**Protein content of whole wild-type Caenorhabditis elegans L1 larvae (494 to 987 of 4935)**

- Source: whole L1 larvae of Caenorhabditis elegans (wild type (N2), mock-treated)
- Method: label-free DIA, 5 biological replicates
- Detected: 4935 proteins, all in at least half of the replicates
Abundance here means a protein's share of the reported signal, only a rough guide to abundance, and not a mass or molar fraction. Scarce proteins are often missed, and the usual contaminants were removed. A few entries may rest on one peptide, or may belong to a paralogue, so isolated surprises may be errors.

gene name	protein	share (ppm)
F54B3.1	Protein SZT2	350
ftn-2	Ferritin	350
cytb-5.1	YTochrome B	350
F20G2.1	DeHydrogenases, Short chain	350
col-117	COLlagen	340
ajm-1	Apical Junction Molecule	340
bckd-1b	Branched Chain Keto acid Dehydrogenase e1 (E1) subunit	340
inos-1	INOsitol-3-phosphate Synthase	340
Y43F8B.1	MIF4G domain-containing protein	340
col-10	Cuticle collagen 10	340
C34B2.8	NADH dehydrogenase [ubiquinone] 1 alpha subcomplex subunit 13	340
sym-1	SYM-1 protein	340
clec-50	C-type LECtin	340
cal-5	CALmodulin related genes	340
ebp-1	Microtubule End Binding Protein	340
usp-39	Ubiquitin Specific Protease	340
C49C3.4	EGF-like domain-containing protein	340
lsm-3	LSM Sm-like protein	340
tba-1	Tubulin alpha chain	340
Y53G8AR.9	C3H1-type domain-containing protein	340
F44E7.4	Insulin-degrading enzyme	340
elo-1	Long chain fatty acid elongase 1	340
T19D12.4	VWFA domain-containing protein	340
egl-30	Guanine nucleotide-binding protein subunit alpha	330
alh-5	Aldehyde dehydrogenase	330
nuo-6	NADH Ubiquinone Oxidoreductase	330
mrps-28	Mitochondrial Ribosomal Protein, Small	330
T25C12.3	C-type LECtin	330
C52E12.1	RING-type E3 ubiquitin transferase	330
ncx-2	Na/Ca eXchangers	330
C25H3.9	NADH dehydrogenase [ubiquinone] 1 beta subcomplex subunit 5, mitochondrial	330
gpa-16	Guanine nucleotide-binding protein alpha-16 subunit	330
unc-108	Ras-related protein Rab-2	320
eftu-2	Elongation Factor TU family	320
haf-9	HAlF transporter (PGP related)	320
num-1	Numb-related protein 1	320
rnp-3	RNP (RRM RNA binding domain) containing	320
sto-5	STOmatin	320
tln-1	FERM domain-containing protein	320
F21C10.7	Ig-like domain-containing protein	320
C56E6.4	Doublecortin domain-containing protein	320
yars-1	Tyrosine--tRNA ligase	310
pyc-1	Pyruvate carboxylase 1	310
rpn-5	Proteasome Regulatory Particle, Non-ATPase-like	310
Y37B11A.3	Citrate transport protein	310
vha-5	V-type proton ATPase 116 kDa subunit a 2	310
C11D2.7	PUA domain-containing protein	310
arl-8	ADP-ribosylation factor-like protein 8B	310
T14G8.3	Hypoxia up-regulated protein 1	310
asp-5	ASpartyl Protease	310
gst-13	Glutathione S-Transferase	310
sulp-8	Anion transporter SULP-8a	310
F31D4.9	NADH dehydrogenase [ubiquinone] 1 alpha subcomplex subunit 1	310
lin-40	DIOX_N domain-containing protein	310
dnpp-1	Aspartyl aminopeptidase	310
F28B4.3	C-type LECtin	310
rmd-2	Regulator of Microtubule Dynamics	310
ztf-4	Zinc finger putative Transcription Factor family	310
mct-6	MonoCarboxylate Transporter family	300
dpy-11	DumPY: shorter than wild-type	300
R102.2	DUF4440 domain-containing protein	300
atn-1	Alpha-actinin, sarcomeric	300
tnt-4	TropoNin T	300
F01F1.15	DUF3456 domain-containing protein	300
rab-7	RAB family	300
wah-1	Worm AIF (Apoptosis inducing factor) Homolog	300
sec-24.1	Yeast SEC homolog	300
W07E11.1	glutamate synthase (NADH)	300
W01D2.1	Ribosomal protein L37	300
T28D6.6	Developmentally-regulated GTP-binding protein 1	300
atgp-1	Amino acid Transporter GlycoProtein subunit	300
F48A9.1	Uncharacterized protein	300
hxk-1	Phosphotransferase	300
guk-1	GUanylate Kinase	300
Y14H12B.1	C2H2-type domain-containing protein	300
nono-1	NONO (Conserved nuclear protein, aka PSF) homolog	300
Y47G6A.22	DeHydrogenases, Short chain	300
ifg-1	Initiation Factor 4G (eIF4G) family	300
R06C1.4	RRM domain-containing protein	290
ttr-6	TransThyretin-Related family domain	290
acdh-9	Acyl CoA DeHydrogenase	290
asp-14	ASpartyl Protease	290
dod-19	Downstream Of DAF-16 (Regulated by DAF-16)	290
C06A6.4	Aminoacylase	290
gss-1	Glutathione synthetase	290
Y37E3.11	ethanolamine-phosphate cytidylyltransferase	290
ugt-22	UDP-glucuronosyltransferase	290
dhs-9	DeHydrogenases, Short chain	290
Y54E10BR.5	Signal peptidase complex catalytic subunit SEC11	290
VF13D12L.3	Malate dehydrogenase	290
usp-5	Ubiquitinyl hydrolase 1	290
F19C7.1	Secreted protein	290
ubc-18	Ubiquitin-conjugating enzyme E2 ubc-18	280
Y16B4A.2	Carboxypeptidase	280
F10E7.5	Ribosome assembly factor mrt4	280
vha-6	V-type proton ATPase 116 kDa subunit a 3	280
pud-3	5C820	280
Y53G8AL.2	NADH dehydrogenase [ubiquinone] 1 alpha subcomplex subunit 9, mitochondrial	280
B0205.6	cysteine desulfurase	280
ucr-2.2	Ubiquinol-Cytochrome c oxidoReductase complex	280
wdr-4	tRNA (guanine-N(7)-)-methyltransferase non-catalytic subunit	280
abts-1	Anion exchange protein	280
R102.4	Uncharacterized protein R102.4	280
F35A5.1	Titin-like	280
F49E2.2	SH3 domain-containing protein	280
Y71H2AM.4	NADH dehydrogenase [ubiquinone] 1 subunit C2	280
unc-115	Actin-binding lim zn-finger protein limatin involved in axon guidance	280
vha-12	V-type proton ATPase subunit B 1	280
C18H7.1	VWFA domain-containing protein	280
F22B5.4	Cytochrome c oxidase subunit 4	280
Y75B8A.13	LOW QUALITY PROTEIN: titin	280
cpz-2	CathePsin Z	280
phat-5	PHAryngeal gland Toxin-related	280
C01B10.11	DUF7596 domain-containing protein	280
R03E9.2	Glycosyl hydrolase family 63 C-terminal domain-containing protein	270
gst-24	Glutathione S-Transferase	270
ttr-48	TransThyretin-Related family domain	270
noah-1	NOmpA Homolog (Drosophila nompA: no mechanoreceptor potential A)	270
ptr-12	PaTched Related family	270
rpn-8	Proteasome Regulatory Particle, Non-ATPase-like	270
M153.1	Pyrroline-5-carboxylate reductase	270
gst-28	Glutathione S-Transferase	270
F26A3.1	Lipid droplet-associated hydrolase	270
Y42H9AR.1	PDZ GRASP-type domain-containing protein	270
hsp-75	Heat Shock Protein	270
spp-3	SaPosin-like Protein family	270
idh-2	Isocitrate dehydrogenase	270
sftb-1	Splicing Factor ThreeB (3b) Subunit homolog	270
acs-5	Fatty Acid CoA Synthetase family	270
R02F2.7	Myb-binding protein 1A-like protein	270
dur-1	Dauer Up-Regulated	270
gst-15	Glutathione S-Transferase	260
T06E6.1	WD repeat-containing protein 74	260
xhd-1	xanthine dehydrogenase	260
pdi-6	Protein disulfide-isomerase A6 homolog	260
T04A8.7	1,4-alpha-glucan branching enzyme	260
K07E3.4	formate--tetrahydrofolate ligase	260
R08E5.3	Methyltransferase domain-containing protein	260
aman-1	Alpha-mannosidase	260
lsm-8	LSM Sm-like protein	260
C17D12.3	PAW domain-containing protein	260
dhs-24	DeHydrogenases, Short chain	260
abcf-1	ABC transporter, class F	260
Y54E5A.5	Polysaccharide biosynthesis domain-containing protein	260
imb-1	IMportin Beta family	260
C53A3.1	Uncharacterized protein	260
maph-1.1	Microtubule-associated protein homolog maph-1.1	260
C47B2.2	Phosphoribosyltransferase domain-containing protein	260
W09C5.1	Ribosome biogenesis protein NSA2 homolog	260
srap-1	Serine Rich Adhesion Protein-like	260
him-4	High Incidence of Males (Increased X chromosome loss)	260
K11B4.1	Ig-like domain-containing protein	260
R09H10.5	EGF-like domain-containing protein	260
arrd-25	ARRestin Domain protein	260
F49H12.5	Thioredoxin domain-containing protein	260
iffb-1	Eukaryotic translation initiation factor eIF5B	250
acs-4	Fatty Acid CoA Synthetase family	250
plst-1	PLaSTin (Actin bundling protein) homolog	250
idhg-2	Isocitrate dehydrogenase	250
gst-38	Glutathione S-Transferase	250
let-630	Small ribosomal subunit protein mS39	250
F37C12.3	Acyl carrier protein	250
nck-1	NCK (Non-Catalytic region of tyrosine Kinase) adaptor protein family	250
vps-29	Vacuolar protein sorting-associated protein 29	250
C01F1.3	dTDP-D-glucose 4,6-dehydratase	250
nsf-1	Uncharacterized protein	250
B0511.6	RNA helicase	250
pgl-1	Guanyl-specific ribonuclease pgl-1	250
uaf-2	U2AF splicing factor	250
apm-3	AdaPtin, Mu/medium chain (Clathrin associated complex)	250
alh-4	Aldehyde dehydrogenase	250
T09B4.5	Uncharacterized protein	250
myo-6	MYOsin heavy chain structural genes	250
C46G7.2	Uncharacterized protein	250
B0334.5	Phytoene synthase	250
Y51H1A.3	NADH dehydrogenase [ubiquinone] 1 beta subcomplex subunit 8, mitochondrial	250
gst-12	Glutathione S-Transferase	250
dao-2	Dauer or Aging adult Overexpression	240
hach-1	3-hydroxyisobutyryl-CoA hydrolase, mitochondrial	240
cco-1	Cytochrome C Oxidase	240
Y48G8AL.5	tRNA (cytosine(34)-C(5))-methyltransferase	240
taco-1	Translational Activator of Cytochrome c Oxidase	240
unc-33	Protein unc-33	240
F28H7.3	Fungal lipase-type domain-containing protein	240
K09E2.3	DUF1513 domain-containing protein	240
Y69E1A.5	Phosphatidylethanolamine-binding protein	240
F54D5.12	D-2-hydroxyglutarate dehydrogenase, mitochondrial	240
alh-3	10-formyltetrahydrofolate dehydrogenase	240
ugt-47	Putative UDP-glucuronosyltransferase ugt-47	240
R07E4.3	Cytochrome b-c1 complex subunit 8	240
W07E6.2	NLE domain-containing protein	240
letm-1	LETM1 (Leucine zipper, EF-hand, TransMembrane mitochondrial protein) homolog	240
mev-1	Succinate dehydrogenase cytochrome b560 subunit, mitochondrial	240
uggt-1	UDP-Glucose Glycoprotein glucosylTransferase	240
inx-1	Innexin	240
C07G3.15	T20D4.11-like domain-containing protein	240
C12D8.1	K Homology domain-containing protein	240
F53F1.2	NADP-dependent oxidoreductase domain-containing protein	240
arx-3	ARp2/3 compleX component	240
mma-1	Leucine-rich PPR motif-containing protein, mitochondrial	240
mct-3	MonoCarboxylate Transporter family	240
nucl-1	Nucleolin homolog 1	240
W04C9.4	Uncharacterized protein	240
C24D10.6	CHCH domain-containing protein	240
F09C3.2	Phosphoglycolate phosphatase	240
hecd-1	HECtD1 ubiquitin ligase homolog	240
nid-1	NIDogen (Basement membrane protein)	240
acs-19	Acetyl-coenzyme A synthetase	240
ZK1321.4	PDZ domain-containing protein	240
dod-18	Downstream Of DAF-16 (Regulated by DAF-16)	240
F20D6.11	Rieske domain-containing protein	230
Y56A3A.19	Acyl carrier protein	230
F35D11.4	CYTH domain-containing protein	230
R12E2.13	MIR domain-containing protein	230
Y71H2AM.11	Peptidase M20 dimerisation domain-containing protein	230
rab-35	RAB family	230
F55H12.4	DB domain-containing protein	230
glrx-3	Glutaredoxin 3	230
pqn-52	Prion-like-(Q/N-rich)-domain-bearing protein	230
let-413	Protein Scribble homolog let-413	230
ost-1	SPARC	230
F48E8.3	fumarate reductase (NADH)	230
far-7	Fatty Acid/Retinol binding protein	230
B0238.11	HMG box domain-containing protein	230
Y44E3A.6	FHA domain-containing protein	230
aly-1	Ref/ALY RNA export adaptor family	230
T02D1.8	DUF4440 domain-containing protein	230
ccar-1	CCAR1 homolog	230
npp-21	Nuclear Pore complex Protein	230
elc-1	ELongin C	230
F07E5.5	CCHC-type domain-containing protein	230
mrg-1	Mortality factor related protein 1	230
W03F9.1	Zinc finger protein ZPR1 homolog	230
maph-1.3	Microtubule-Associated Protein Homolog	230
dhc-1	Dynein heavy chain, cytoplasmic	230
dhs-18	DeHydrogenases, Short chain	230
epg-3	Ectopic P granules protein 3	230
T10B5.3	Small-subunit processome Utp12 domain-containing protein	220
Y71H2AR.1	Thioredoxin domain-containing protein 17	220
rpn-13	Proteasomal ubiquitin receptor ADRM1 homolog	220
spp-15	SaPosin-like Protein family	220
F20G2.2	DeHydrogenases, Short chain	220
C33A12.4	TFIP11	220
SRP54	Signal recognition particle 54 kDa protein	220
R119.2	Aminopeptidase P N-terminal domain-containing protein	220
mrpl-15	Mitochondrial Ribosomal Protein, Large	220
hpo-29	N-alpha-acetyltransferase 16, NatA auxiliary subunit	220
F25E5.2	Uncharacterized protein	220
teg-4	Tumorous Enhancer of Glp-1(Gf)	220
cth-1	CystaTHionine gamma lyase	220
F46G11.1	SF4 helicase domain-containing protein	220
pqn-22	Prion-like-(Q/N-rich)-domain-bearing protein	220
sna-2	Small Nuclear RNA (snRNA) Associated protein	220
rpac-40	RNA Polymerase I/III (A/C) shared subunit	220
Y23H5B.5	U3 small nucleolar RNA-associated protein 15 homolog	220
alh-7	ALdehyde deHydrogenase	220
cash-1	CKA And Striatin Homolog	220
snx-3	Sorting NeXin	220
F46G10.1	BTB domain-containing protein	220
H24K24.4	tRNA (uracil(54)-C(5))-methyltransferase	220
agxt-1	Serine--pyruvate aminotransferase	220
hcf-1	Host cell factor homolog hcf-1	220
sqt-3	Cuticle collagen 1	220
F11G11.13	arginine kinase	220
nduf-5	NADH Ubiquinone oxidoreductase Fe-S protein	220
C43E11.9	60S ribosome subunit biogenesis protein NIP7 homolog	220
C14F11.6	dTDP-4-dehydrorhamnose 3,5-epimerase	220
alp-1	ALP/Enigma encoding	220
emb-4	Intron-binding protein aquarius	220
ain-1	ALG-1 INteracting protein	220
tiar-1	Cytotoxic granule-associated RNA binding protein tiar-1	220
F53F4.13	Minor capsid protein	220
B0564.2	Fe2OG dioxygenase domain-containing protein	220
R09B3.2	RRM domain-containing protein	210
hsp-43	Heat Shock Protein	210
xpo-1	EXPOrtin (Nuclear export receptor)	210
ugt-9	UDP-GlucuronosylTransferase	210
nol-10	NucleOLar protein	210
ZK418.9	K Homology domain-containing protein	210
Y48E1C.2	carnosine N-methyltransferase	210
T24H7.2	Hypoxia up-regulated protein 1	210
drp-1	Dynamin-1-like protein drp-1	210
dhs-13	DeHydrogenases, Short chain	210
W02G9.3	THUMP domain-containing protein	210
F20A1.1	Secreted protein	210
acp-6	ACid Phosphatase family	210
klo-1	KLOtho (Mammalian aging-associated protein) homolog	210
lec-4	Galectin	210
pkc-1	Protein kinase C-like 1B	210
slc-25a10	Mitochondrial dicarboxylate carrier	210
npp-8	Nuclear Pore complex Protein	210
F10G7.10	Uncharacterized protein	210
F21D5.1	Phosphoacetylglucosamine mutase	210
ZK809.3	NADH dehydrogenase [ubiquinone] 1 beta subcomplex subunit 6	210
ttr-8	TransThyretin-Related family domain	210
lbp-3	Fatty acid-binding protein homolog 3	210
C42D4.1	SXP/RAL-2 family protein Ani s 5-like cation-binding domain-containing protein	210
mrps-26	Mitochondrial Ribosomal Protein, Small	210
nkat-3	Nematode Kynurenine AminoTransferase	210
C50F2.3	Pre-mRNA-splicing factor SYF1	210
Y47G6A.21	DeHydrogenases, Short chain	210
C41G7.9	TspO/MBR family protein	210
mvk-1	MeValonate Kinase	210
F32A11.1	Mitochondrial import inner membrane translocase subunit Tim21	210
ogt-1	UDP-N-acetylglucosamine--peptide N-acetylglucosaminyltransferase	210
rsr-1	SR protein related	210
rsp-8	SR Protein (Splicing factor)	210
rab-6.1	Ras-related protein rab-6.1	210
pho-14	Intestinal acid PHOsphatase	210
nep-22	NEPrilysin metallopeptidase family	210
spds-1	SPermiDine Synthase	210
H34C03.2	Ubiquitin carboxyl-terminal hydrolase	210
C05D9.3	Uncharacterized integrin beta-like protein C05D9.3	210
C16A3.4	C2H2-type domain-containing protein	210
emb-8	NADPH--cytochrome P450 reductase	210
sop-2	Polycomb protein sop-2	210
mop-25.2	MO25-like protein 2	210
F47E1.2	Solute carrier organic anion transporter family member	210
F38A5.2	TraB domain-containing protein	210
tcer-1	TransCription Elongation Regulator homolog	200
npp-12	Nuclear Pore complex Protein	200
rpoa-2	DNA-directed RNA polymerase I subunit RPA2 homolog	200
lpd-8	LiPid Depleted	200
aagr-2	Acid Alpha Glucosidase Relate	200
C17G10.2	Cns1/TTC4 wheel domain-containing protein	200
F08G12.2	U5 small nuclear ribonucleoprotein 40 kDa protein	200
pcp-3	Prolyl Carboxy Peptidase like	200
T12D8.5	Secreted protein	200
rme-8	Receptor Mediated Endocytosis	200
rskn-2	Putative ribosomal protein S6 kinase alpha-2	200
cisd-3.2	CDGSH Iron Sulfur Domain protein homolog	200
T13H5.8	Lipid scramblase CLPTM1L	200
atx-2	Ataxin-2 homolog	200
mrpl-28	Mitochondrial Ribosomal Protein, Large	200
dsc-4	Microsomal triglyceride transfer protein homolog	200
npp-16	Nuclear pore complex protein npp-16	200
vps-35	Vacuolar protein sorting-associated protein 35	200
ech-4	Enoyl-CoA Hydratase	200
cysl-3	Cysteine synthase 3	200
Y111B2A.12	WD_REPEATS_REGION domain-containing protein	200
F22B8.7	MOSC domain-containing protein	200
txl-1	ThioredoXin-Like	200
mrpl-54	Mitochondrial Ribosomal Protein, Large	200
hrpf-1	HnRNP F homolog	200
W01A11.7	DUF2382 domain-containing protein	200
Y23H5B.6	RNA helicase	200
dhs-25	DeHydrogenases, Short chain	200
cpt-2	Carnitine Palmitoyl Transferase	200
C46C2.2	Major facilitator superfamily (MFS) profile domain-containing protein	200
T25G3.3	60S ribosomal export protein NMD3	200
ttr-24	TransThyretin-Related family domain	200
W03F8.4	EKC/KEOPS complex subunit TPRKB	200
lim-9	LIM domain family	200
ZK1320.9	Acetyl-CoA hydrolase	200
D1005.2	UTP--glucose-1-phosphate uridylyltransferase	200
aps-2	AdaPtin, Small chain (Clathrin associated complex)	200
C44B7.7	gamma-glutamylcyclotransferase	200
Y69A2AR.28	PEST proteolytic signal-containing nuclear protein	200
pod-1	Coronin-7	200
dnj-16	DNaJ domain (Prokaryotic heat shock protein)	190
K07F5.15	Leydig cell tumor 10 kDa protein homolog	190
pab-2	Polyadenylate-binding protein	190
ZC412.3	Uncharacterized protein ZC412.3	190
ama-1	DNA-directed RNA polymerase II subunit RPB1	190
aipl-1	AIP1 (Actin Interacting Protein 1) Like	190
ZC416.6	Peptidase M1 leukotriene A4 hydrolase/aminopeptidase C-terminal domain-containing protein	190
ufd-1	Ubiquitin fusion degradation protein 1 homolog	190
nmy-1	Non-muscle MYosin	190
T20D3.2	DUF19 domain-containing protein	190
LLC1.2	DUF19 domain-containing protein	190
gfat-1	Glutamine-Fructose 6-phosphate AminoTransferase homolog	190
F52B5.2	Protein kinase domain-containing protein	190
zbp-1	Zipcode Binding Protein homolog	190
K03B8.6	Uncharacterized protein	190
Y32F6A.5	Retinoid-inducible serine carboxypeptidase	190
smp-1	Semaphorin-1A	190
prp-6	Yeast PRP (Splicing factor) related	190
uso-1	USO1 (Yeast transport protein) homolog	190
ZK484.3	Histone H1	190
T08G11.4	Trimethylguanosine synthase	190
F39H2.3	Aminomethyltransferase folate-binding domain-containing protein	190
lsm-6	LSM Sm-like protein	190
zig-11	2 (Zwei) IG domain protein	190
R10H10.3	CUB domain-containing protein	190
wrk-1	Wrapper/Rega-1/Klingon homolog	190
nduf-2.2	NADH Ubiquinone oxidoreductase Fe-S protein	190
rap-2	RAP homolog (Vertebrate Rap GTPase family)	190
Y66D12A.9	Proteasome activator complex subunit 3	190
pinn-1	Peptidyl-prolyl cis-trans isomerase	190
tag-123	Transmembrane 9 superfamily member	190
W05H9.1	Lysosome-Related Organelle protein	190
C49A9.9	FHA domain-containing protein	190
pkn-1	Protein Kinase N (PKN) homolog	190
Y34B4A.6	DUF19 domain-containing protein	190
snap-1	SNAP (Soluble NSF Attachment Protein) homolog	190
npp-2	Nuclear Pore complex Protein	190
atg-7	AuTophaGy (Yeast Atg homolog)	190
lpr-3	LiPocalin-Related protein	190
ral-1	RAL (Ras-related GTPase) homolog	190
lys-8	LYSozyme	190
col-125	COLlagen	180
tba-4	Tubulin alpha chain	180
Y77E11A.7	SET domain-containing protein	180
oxy-5	Uncharacterized protein	180
ZK6.11	CUB_2 domain-containing protein	180
prdx-6	PeRoxireDoXin	180
istr-1	Increased Sodium Tolerance Related	180
ddx-15	Pre-mRNA-splicing factor ATP-dependent RNA helicase ddx-15	180
R07E3.1	Pept_C1 domain-containing protein	180
prmt-9	PRotein arginine MethylTransferase	180
F07C3.2	UPF0506 domain-containing protein	180
kcc-1	K+/Cl-Cotransporter	180
C07A12.7	TOM1-like protein 2	180
atln-1	ATLastiN (Endoplasmic reticulum GTPase) related	180
mrps-35	Mitochondrial Ribosomal Protein, Small	180
C17F4.7	MD-2-related lipid-recognition domain-containing protein	180
ddx-27	DEAD boX helicase homolog	180
npp-1	Nuclear Pore complex Protein	180
maph-1.2	Microtubule-Associated Protein Homolog	180
Y67H2A.10	C2H2-type domain-containing protein	180
rpn-9	Proteasome Regulatory Particle, Non-ATPase-like	180
trpp-6	TRansport Protein Particle	180
ZK829.7	Enoyl reductase (ER) domain-containing protein	180
fdps-1	Farnesyl DiPhosphate Synthetase	180
drh-1	Dicer Related Helicase	180
cdc-37	Cell Division Cycle related	180
unc-45	UNC-45	180
C53H9.2	Large subunit GTPase 1 homolog	180
T12D8.10	BolA family protein	180
let-526	ARID domain-containing protein	180
wdr-46	WD repeat-containing protein 46	180
gst-39	Glutathione S-Transferase	180
Y54E2A.4	Activating signal cointegrator 1 complex subunit 3	180
M01G5.3	Transmembrane protein 120 homolog	180
cdr-2	CaDmium Responsive	180
F08F8.7	Ribulose-phosphate 3-epimerase	180
kin-1	cAMP-dependent protein kinase catalytic subunit	180
camt-1	Calmodulin-binding transcription activator homolog 1	180
spr-2	Suppressor of presenilin-2	180
itsn-1	ITSN (Intersectin) family	180
swsn-4	SWI/SNF chromatin remodeling complex core catalytic subunit swsn-4	180
D2023.4	Thialysine N-epsilon-acetyltransferase	180
F46H5.7	AMPK1_CBM domain-containing protein	180
Y92H12BR.2	Chromatin target of PRMT1 protein C-terminal domain-containing protein	170
C49H3.3	UPF0642 protein YBL028C	170
ngp-1	Nucleolar GTP-binding protein 2	170
dbn-1	DreBriN 1/DreBriN-like (Where Drebrin is from Developmentally REgulated BRaIN protein) family homolog	170
pcyt-1	Putative choline-phosphate cytidylyltransferase	170
Y76B12C.3	Selenoprotein F	170
F56B3.11	TIM21-like protein, mitochondrial	170
let-711	CCR4-NOT transcription complex subunit let-711	170
marb-1	Mitochondrial Associated RiBonuclease homolog	170
hrpf-2	HnRNP F homolog	170
nex-2	Annexin	170
ccdc-47	CCDC (Human Coiled Coil Domain Containing) homolog	170
F27C1.6	Small-subunit processome	170
phf-5	PHD finger-like domain-containing protein 5A	170
itx-1	InTestinal NeureXin-like	170
ubc-20	UBiquitin Conjugating enzyme	170
C17H12.2	Mab-21 domain-containing protein	170
glrx-5	Glutaredoxin	170
ttr-47	TransThyretin-Related family domain	170
tufm-2	Mitochondrial elongation factor Tu homologue	170
epn-1	EPsiN (Endocytic protein) homolog	170
ipp-5	Probable type I inositol 1,4,5-trisphosphate 5-phosphatase	170
lpd-2	LiPid Depleted	170
M116.5	Spectrin beta chain	170
Y95D11A.1	Large ribosomal subunit protein mL52	170
hum-9	Heavy chain, Unconventional Myosin	170
mrps-22	Mitochondrial Ribosomal Protein, Small	170
Y82E9BR.18	Nuclear export mediator factor NEMF	170
H04M03.3	DeHydrogenases, Short chain	170
C18C4.5	GRIP domain-containing protein	170
inx-13	Innexin	170
ile-2	Intracellular LEctin	170
F42H10.3	Uncharacterized protein	170
ogdh-2	Probable 2-oxoadipate dehydrogenase complex component E1 homolog	170
Y54F10AR.1	Phosphatidylinositol transfer protein N-terminal domain-containing protein	170
dhod-1	Dihydroorotate dehydrogenase (quinone), mitochondrial	170
Y43F8C.13	Nucleoside hydrolase	170
nspc-18	Nematode Specific Peptide family, group C	170
spat-2	Suppressor of PAr-Two defect	170
F43C9.2	EF-hand domain-containing protein	170
C29F7.1	CHK kinase-like domain-containing protein	170
T23B3.2	Plasma membrane proteolipid 3	170
ZK1320.13	Purkinje cell protein 4-like protein 1	170
sfxn-1.5	Sideroflexin	170
W07G4.3	Protein kinase domain-containing protein	170
nxf-1	Nuclear RNA export factor 1	170
snx-1	Sorting NeXin	170
Y55F3AM.3	RRM domain-containing protein	170
bbln-1	Bublin coiled-coil protein	170
Y54E10A.6	B3/B4 tRNA-binding domain-containing protein	170
ZK1058.9	Uncharacterized protein	170